Protein content of a Streptomyces coelicolor A3(2) scbA deletion strain after 27 h on solid medium [1-241 of 1451]

The scbA gene of Streptomyces coelicolor encodes the synthase of gamma-butyrolactones, quorum-sensing signals needed to switch on the coelimycin gene cluster. A scbA deletion strain carrying an empty vector was grown for 27 hours on solid 79NG medium, and its whole-cell proteome was profiled; without gamma-butyrolactones, this strain makes no coelimycin or coelimycin cluster proteins.

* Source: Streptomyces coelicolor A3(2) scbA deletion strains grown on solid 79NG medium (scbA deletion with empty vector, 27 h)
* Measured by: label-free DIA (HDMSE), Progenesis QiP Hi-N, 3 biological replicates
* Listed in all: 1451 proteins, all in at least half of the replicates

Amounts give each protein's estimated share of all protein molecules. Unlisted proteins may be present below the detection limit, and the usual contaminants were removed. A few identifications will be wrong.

* groEL2, Chaperonin GroEL 2 [Q9KXU5] — 1.9%
* tuf1, Elongation factor Tu-1 [P40174] — 1.6%
* groEL1, Chaperonin GroEL 1 [P40171] — 1.4%
* groES, Co-chaperonin GroES [P0A345] — 1.2%
* atpD, ATP synthase subunit beta [P0A300] — 1.2%
* SCO1773, Alanine dehydrogenase [Q9S227] — 1.1%
* SCO5520, L-glutamate gamma-semialdehyde dehydrogenase [Q8CJR1] — 1%
* fusA, Elongation factor G 1 [P40173] — 0.89%
* atpA, ATP synthase subunit alpha [Q9K4D5] — 0.89%
* rspG, Small ribosomal subunit protein uS7 [Q9L0K4] — 0.87%
* rpsC, Small ribosomal subunit protein uS3 [Q9L0D4] — 0.82%
* sucD, Succinate--CoA ligase [Q9KY55] — 0.8%
* rpsA, 30S ribosomal protein S1 [Q9S2K5] — 0.75%
* rplD, Large ribosomal subunit protein uL4 [Q9L0D9] — 0.73%
* pnp, Polyribonucleotide nucleotidyltransferase [Q8CJQ6] — 0.71%
* rpsJ, Small ribosomal subunit protein uS10 [P66337] — 0.7%
* rplC, Large ribosomal subunit protein uL3 [Q9L0E0] — 0.67%
* tig, Trigger factor [Q9F314] — 0.67%
* scoF2, Cold shock protein [Q9L0T9] — 0.66%
* SCO5477, Oligopeptide-binding lipoprotein [O86572] — 0.65%
* mdh, Malate dehydrogenase [Q9K3J3] — 0.64%
* sucB, Dihydrolipoamide acetyltransferase component of pyruvate dehydrogenase complex [Q9S2Q5] — 0.63%
* SCO4277, Tellurium resistance protein [Q9KXW4] — 0.62%
* bldKB, BldKB_ putative ABC transport system lipoprotein [Q93IU2] — 0.61%
* rpsB, Small ribosomal subunit protein uS2 [O31212] — 0.6%
* hup1, DNA-binding protein HU 1 [P0A3H5] — 0.6%
* rplP, Large ribosomal subunit protein uL16 [Q9L0D3] — 0.58%
* tsf, Elongation factor Ts [O31213] — 0.58%
* rpsE, Small ribosomal subunit protein uS5 [P46790] — 0.56%
* sucC1, Succinate--CoA ligase [ADP-forming] subunit beta 1 [Q9KY56] — 0.55%
* SCO5281, 2-oxoglutarate dehydrogenase [Q9FBR4] — 0.55%
* SCO2494, Pyruvate_ phosphate dikinase [Q9L2C5] — 0.55%
* idh, Isocitrate dehydrogenase [Q9KZF3] — 0.55%
* rpsD, Small ribosomal subunit protein uS4 [Q9KXP5] — 0.54%
* pckG, Phosphoenolpyruvate carboxykinase [GTP] [Q93JL5] — 0.54%
* rpoA, DNA-directed RNA polymerase subunit alpha [P60312] — 0.53%
* SCO3899, Myo-inositol-1-phosphate synthase GAPDH-like domain-containing protein [Q9X8T5] — 0.52%
* citA, Citrate synthase [Q9R339] — 0.5%
* rplE, Large ribosomal subunit protein uL5 [Q9L0C8] — 0.49%
* rplI, Large ribosomal subunit protein bL9 [Q9X8U5] — 0.49%
* dnaK, Chaperone protein DnaK [Q05558] — 0.48%
* rplA, Large ribosomal subunit protein uL1 [P48950] — 0.47%
* rplJ, Large ribosomal subunit protein uL10 [P41103] — 0.45%
* pdhL, Dihydrolipoyl dehydrogenase [Q9S2Q6] — 0.45%
* sihF, Integration host factor [Q9KXR9] — 0.44%
* rplL, Large ribosomal subunit protein bL12 [P41102] — 0.39%
* rpmA, Large ribosomal subunit protein bL27 [Q9L1I1] — 0.38%
* rpsM, Small ribosomal subunit protein uS13 [O86773] — 0.38%
* gap2, Glyceraldehyde-3-phosphate dehydrogenase [Q9FC43] — 0.37%
* fabF, 3-oxoacyl-[acyl-carrier-protein] synthase 2 [Q9RDP7] — 0.37%
* rplK, Large ribosomal subunit protein uL11 [P0A463] — 0.36%
* SCO4252, Phage tail protein [Q9L0N9] — 0.36%
* rpmC, Large ribosomal subunit protein uL29 [Q9L0D2] — 0.35%
* rpoC, DNA-directed RNA polymerase subunit beta' [Q8CJT1] — 0.35%
* atpH, ATP synthase subunit delta [Q9K4D6] — 0.34%
* rplN, Large ribosomal subunit protein uL14 [Q9L0D0] — 0.33%
* rpoB, DNA-directed RNA polymerase subunit beta [Q9L0L0] — 0.33%
* SCO4509, WXG100 family type VII secretion target [Q9L0T5] — 0.33%
* rplM, Large ribosomal subunit protein uL13 [Q53874] — 0.33%
* sacA, Aconitate hydratase [Q7AKF3] — 0.33%
* rpsR1, Small ribosomal subunit protein bS18A [P66470] — 0.32%
* SCO5519, proline dehydrogenase [Q9Z560] — 0.32%
* gabT, 4-aminobutyrate aminotransferase [O86823] — 0.31%
* rpsL, Small ribosomal subunit protein uS12 [P0A4A3] — 0.31%
* SCO2368, TerD domain-containing protein [Q9KY22] — 0.3%
* SCO2999, glutamate dehydrogenase [Q8CJY0] — 0.3%
* SCO1793, Secreted protein [Q8CK18] — 0.3%
* gluB, Glutamate binding protein [O50494] — 0.29%
* rplB, Large ribosomal subunit protein uL2 [Q9L0D7] — 0.28%
* rpsP, Small ribosomal subunit protein bS16 [O69879] — 0.28%
* aspC, Aminotransferase [Q9L0L5] — 0.28%
* eno1, Enolase 1 [Q9F2Q3] — 0.28%
* metK, S-adenosylmethionine synthase [Q9L0Y3] — 0.27%
* rplO, Large ribosomal subunit protein uL15 [P46787] — 0.26%
* SCO4091, DNA-binding protein [Q9RKJ5] — 0.26%
* SCO4253, Phage tail sheath family protein [Q9L0N8] — 0.26%
* SCO5146, Methyltransferase [Q9FBL2] — 0.26%
* atpG, ATP synthase gamma chain [Q9K4D4] — 0.25%
* vdh, Valine dehydrogenase [Q06539] — 0.25%
* sodF2, Superoxide dismutase [Q7AKR0] — 0.25%
* rplQ, Large ribosomal subunit protein bL17 [O86775] — 0.25%
* glyQS, Glycine--tRNA ligase [Q9L2H9] — 0.25%
* SCO1922, ABC transporter ATP-binding subunit [Q9XAD4] — 0.24%
* rplW, 50S ribosomal protein L23 [Q9L0D8] — 0.24%
* frr, Ribosome-recycling factor [O86770] — 0.24%
* qcrA, Cytochrome bc1 complex Rieske iron-sulfur subunit [Q9X807] — 0.23%
* rplR, Large ribosomal subunit protein uL18 [P46788] — 0.23%
* SCO5679, Aldehyde dehydrogenase [Q9KYT6] — 0.23%
* rplT, Large ribosomal subunit protein bL20 [O88058] — 0.23%
* nusG, Transcription termination/antitermination protein NusG [P36266] — 0.22%
* fba, Fructose-bisphosphate aldolase [Q9X8R6] — 0.22%
* rpsF, Small ribosomal subunit protein bS6 [Q9X8U2] — 0.22%
* pepA, Probable cytosol aminopeptidase [Q9S2Q7] — 0.22%
* dhsA, Succinate dehydrogenase flavoprotein subunit [Q9KZ90] — 0.22%
* rpsI, Small ribosomal subunit protein uS9 [Q53875] — 0.21%
* nrdJ, Vitamin B12-dependent ribonucleotide reductase [O69981] — 0.21%
* SCO6393, Transposase [O69924] — 0.2%
* glnA, Glutamine synthetase [P15106] — 0.2%
* infB, Translation initiation factor IF-2 [Q8CJQ8] — 0.2%
* SCO2018, Aminopeptidase N [Q9S2I5] — 0.2%
* thrC, Threonine synthase [Q9ADB3] — 0.2%
* SCO2592, Exopolysaccharide phosphotransferase SCO2592 [Q9L1I4] — 0.2%
* accA2, biotin carboxylase [Q9EWV4] — 0.2%
* clpP2, ATP-dependent Clp protease proteolytic subunit 2 [Q9ZH58] — 0.19%
* guaB, Inosine-5'-monophosphate dehydrogenase [Q9L0I7] — 0.19%
* SCO5145, DUF3117 domain-containing protein [Q9FBL3] — 0.19%
* ectB, Diaminobutyrate--2-oxoglutarate transaminase [Q93RW1] — 0.19%
* infC, Translation initiation factor IF-3 [O88060] — 0.19%
* ettA, Energy-dependent translational throttle protein EttA [Q9L244] — 0.19%
* gap, Glyceraldehyde-3-phosphate dehydrogenase [Q9Z518] — 0.19%
* fabG, 3-oxoacyl-[acyl-carrier-protein] reductase [Q9S274] — 0.19%
* SCO3092, Oxidoreductase [Q8CJX7] — 0.19%
* SCO1089, Uncharacterized protein [Q9K3Q9] — 0.18%
* SCO1965, Export associated protein [Q9Z501] — 0.18%
* SCO3767, Co-chaperone DjlA N-terminal domain-containing protein [Q9F2L4] — 0.18%
* SCO1081, Electron transfer flavoprotein_ alpha subunit [Q9K418] — 0.18%
* metB, Cystathionine gamma-synthase [Q9EWF9] — 0.18%
* cypH, Peptidyl-prolyl cis-trans isomerase [Q93J09] — 0.18%
* SCO1074, Peptidase [Q9K425] — 0.18%
* infA, Translation initiation factor IF-1 [P60515] — 0.18%
* SCO3960, Hydrolase [Q9ZBX2] — 0.18%
* SCO3607, Secreted protein [Q9XAJ5] — 0.18%
* speB, Agmatinase [Q8CJY5] — 0.18%
* folD, Bifunctional protein FolD [Q9K3J6] — 0.17%
* SCO2951, Malate oxidoreductase [Q9L1U4] — 0.17%
* SCO6164, DksA C4-type domain-containing protein [Q9ZBS4] — 0.17%
* SCO5178, Sulfurylase [Q9FCL0] — 0.17%
* rho, Transcription termination factor Rho [Q8CJR6] — 0.17%
* tpiA, Triosephosphate isomerase [Q9Z520] — 0.17%
* carB, Carbamoyl phosphate synthase large chain [Q9KXR6] — 0.17%
* purS, Phosphoribosylformylglycinamidine synthase subunit PurS [Q9RKK7] — 0.17%
* fadE, Acyl-CoA dehydrogenase [Q7AKM9] — 0.17%
* acdH, Acyl-CoA dehydrogenase [Q7AKN2] — 0.17%
* bipA, 50S ribosomal subunit assembly factor BipA [Q93IU4] — 0.17%
* gltX, Glutamate--tRNA ligase [O86528] — 0.17%
* SCO2094, Regulatory protein [Q9S2W2] — 0.17%
* pepPI, Xaa-Pro aminopeptidase 1 [P0A3Z1] — 0.16%
* gatA, Glutamyl-tRNA(Gln) amidotransferase subunit A [Q9Z580] — 0.16%
* ahpC, Alkyl hydroperoxide reductase [Q9FBP5] — 0.16%
* SCO2161, FeS cluster biogenesis domain-containing protein [Q9X819] — 0.16%
* SCO0705, SAM-dependent methyltransferase [Q9L2K3] — 0.16%
* fabH1, Beta-ketoacyl-[acyl-carrier-protein] synthase III 1 [P72392] — 0.16%
* aceE1, Pyruvate dehydrogenase E1 component [Q9S2Q3] — 0.16%
* ligA1, DNA ligase 1 [Q9Z585] — 0.16%
* dapD, 2,3,4,5-tetrahydropyridine-2,6-dicarboxylate N-succinyltransferase [Q9X9V6] — 0.16%
* gtaB, UTP--glucose-1-phosphate uridylyltransferase [Q9RKA6] — 0.16%
* icmA, Isobutyryl-CoA mutase A [Q7AKG5] — 0.15%
* pepN, Aminopeptidase N [Q9L1Z2] — 0.15%
* bkdA1, Branched-chain alpha keto acid dehydrogenase E1 alpha subunit [Q9XA60] — 0.15%
* SCO4885, Lipoprotein [Q9AK41] — 0.15%
* dnaN, Beta sliding clamp [P27903] — 0.15%
* gcvP, Glycine dehydrogenase (decarboxylating) [Q9AK84] — 0.15%
* SCO0923, Reductase flavoprotein subunit [Q9RCY7] — 0.15%
* SCO3373, Clp-family ATP-binding protease [Q9S6T8] — 0.15%
* rplF, Large ribosomal subunit protein uL6 [P46786] — 0.14%
* htpG, Chaperone protein HtpG [P58481] — 0.14%
* bkdB1, Branched-chain alpha keto acid dehydrogenase E1 beta subunit [Q9XA61] — 0.14%
* inhA, Enoyl-[acyl-carrier-protein] reductase [Q9S275] — 0.14%
* ftsH, ATP-dependent zinc metalloprotease FtsH [Q9X8I4] — 0.14%
* purQ, Phosphoribosylformylglycinamidine synthase subunit PurQ [Q9RKK6] — 0.14%
* SCO2077, Cell wall synthesis protein Wag31 [Q9S2X4] — 0.14%
* ask, Aspartokinase [Q9XAI7] — 0.14%
* nrdL, Ribonucleoside-diphosphate reductase [Q9K496] — 0.14%
* SCO5837, Zinc protease [O50511] — 0.14%
* tal2, Transaldolase 2 [Q9XAC0] — 0.14%
* fdxA1, Ferredoxin [Q9F335] — 0.14%
* serC, Phosphoserine aminotransferase [Q9F2Y1] — 0.14%
* aspS, Aspartate--tRNA ligase [Q9F323] — 0.14%
* ndk, Nucleoside diphosphate kinase [P50589] — 0.14%
* SCO5459, Enoyl-coA hydratase [Q9L1E6] — 0.14%
* rpsH, Small ribosomal subunit protein uS8 [P49399] — 0.13%
* SCO1655, Lipoprotein oligopeptide binding protein [Q9RJ53] — 0.13%
* SCO7404, SAM-dependent methyltransferase [Q9L173] — 0.13%
* SCO5535, Carboxyl transferase [O86517] — 0.13%
* purA, Adenylosuccinate synthetase [Q9X8P6] — 0.13%
* SCO5261, Malate oxidoreductase [Q9F3K4] — 0.13%
* pheT, Phenylalanine--tRNA ligase beta subunit [O88054] — 0.13%
* hutH, Histidine ammonia-lyase [Q9EWW1] — 0.13%
* prs, Ribose-phosphate pyrophosphokinase [Q9K3U0] — 0.13%
* bldKD, BldKD_ putative ABC transporter intracellular ATPase subunit [Q93IU0] — 0.13%
* SCO3480, 3,6-anhydro-alpha-L-galactonate cycloisomerase [Q9RKF7] — 0.13%
* SCO1294, Cystathionine gamma-synthase [Q93IX6] — 0.13%
* dapA2, 4-hydroxy-tetrahydrodipicolinate synthase 2 [O86841] — 0.13%
* SCO4771, Inosine-5'-monophosphate dehydrogenase [Q9L0I6] — 0.12%
* SCO1903, Transport associated protein [Q9X9W9] — 0.12%
* SCO3835, Dehydrogenase [Q9XA29] — 0.12%
* gatB, Aspartyl/glutamyl-tRNA(Asn/Gln) amidotransferase subunit B [Q9Z578] — 0.12%
* ychF, Ribosome-binding ATPase YchF [Q9ADE6] — 0.12%
* ftsZ, Cell division protein FtsZ [P45500] — 0.12%
* hisG, ATP phosphoribosyltransferase [Q8CK28] — 0.12%
* gluA, Glutamate uptake system ATP-binding protein [O50495] — 0.12%
* SCO5399, Probable acetoacetyl-coA thiolase [Q9L2C1] — 0.12%
* mshC, L-cysteine:1D-myo-inositol 2-amino-2-deoxy-alpha-D-glucopyranoside ligase [Q9ADA4] — 0.12%
* SCO4525, Uncharacterized protein [Q9L0R9] — 0.12%
* SCO1088, Oxidoreductase [Q9K3R0] — 0.12%
* trxB, Thioredoxin reductase [P52215] — 0.12%
* SCO5838, Protease [O50512] — 0.12%
* SCO6551, Oxidoreductase [Q9ZBW7] — 0.12%
* scoF, Cold shock protein ScoF [P48859] — 0.12%
* ilvE, Probable branched-chain-amino-acid aminotransferase [O86505] — 0.12%
* ahpD, Alkyl hydroperoxide reductase AhpD [Q7AKI6] — 0.12%
* SCO0681, Ferredoxin/ferredoxin-NADP reductase (Putative secreted protein) [Q9RK35] — 0.12%
* clpP1, ATP-dependent Clp protease proteolytic subunit 1 [Q9F315] — 0.12%
* secA, Protein translocase subunit SecA [P0A4G6] — 0.11%
* gcvT, Aminomethyltransferase [O86567] — 0.11%
* SCO3375, Lsr2-like protein [Q9X8N1] — 0.11%
* SCO5479, Oligopeptide ABC transporter ATP-binding protein [O86574] — 0.11%
* SCO2369, Thiol-specific antioxidant protein [Q9KY21] — 0.11%
* SCO6205, Dehydrogenase [Q9Z597] — 0.11%
* pyrH, Uridylate kinase [O69913] — 0.11%
* fusH, Esterase [Q9ADF5] — 0.11%
* ahcY, Adenosylhomocysteinase [Q9KZM1] — 0.11%
* katG, Catalase-peroxidase [Q9RJH9] — 0.11%
* msiK, Diacetylchitobiose uptake system ATP-binding protein MsiK [Q9L0Q1] — 0.11%
* SCO3261, ATP-binding protein [Q9X8D4] — 0.11%
* SCO5293, Oxygenase subunit [Q9XAE2] — 0.11%
* rpsO, Small ribosomal subunit protein uS15 [O86655] — 0.11%
* purL, Phosphoribosylformylglycinamidine synthase subunit PurL [Q9RKK5] — 0.11%
* bldKE, Peptide transport system ATP-binding subunit [Q8CJS2] — 0.11%
* rpsS, Small ribosomal subunit protein uS19 [Q9L0D6] — 0.11%
* SCO5329, DUF262 domain-containing protein [Q9XAG9] — 0.11%
* upp, Uracil phosphoribosyltransferase [Q9AK76] — 0.11%
* SCO6482, SRPBCC family protein [Q9ZBJ2] — 0.11%
* atpF, ATP synthase subunit b [Q9K4D7] — 0.11%
* rplS, Large ribosomal subunit protein bL19 [P0A477] — 0.11%
* SCO1924, Fe-S cluster assembly protein SufD [Q9XAD2] — 0.11%
* purH, Bifunctional purine biosynthesis protein PurH [Q9KY50] — 0.11%
* ssb2, Single-stranded DNA-binding protein 2 [Q9X8U3] — 0.11%
* SCO4930, Enoyl-CoA hydratase [Q9EWW0] — 0.1%
* SCO1858, Sirohydrochlorin chelatase [Q93RW8] — 0.1%
* accC, biotin carboxylase [Q9L076] — 0.1%
* sti1, Subtilase-type protease inhibitor [P61152] — 0.1%
* cobN, Cobalamin biosynthesis protein [Q9RJ19] — 0.1%
* SCO1511, DUF349 domain-containing protein [Q8CK26] — 0.1%
* terD, Tellurium resistance protein [Q8CK50] — 0.1%
* SCO1116, Secreted protein [Q9EX10] — 0.1%
* SCO1925, SUF system FeS cluster assembly SufBD N-terminal domain-containing protein [Q9XAD1] — 0.1%
* purB, Adenylosuccinate lyase [Q8CK34] — 0.1%
* SCO3659, YbjN domain-containing protein [Q9X8S6] — 0.1%
* SCO2196, Integral membrane protein [Q9S2P0] — 0.1%
* SCO3622, Aminotransferase [Q9XAI0] — 0.1%

Chaperonins, translation elongation factors and many ribosomal proteins crowd the top, as expected for actively growing young mycelium. Alanine dehydrogenase and the proline-degrading L-glutamate gamma-semialdehyde dehydrogenase are also among the most abundant enzymes.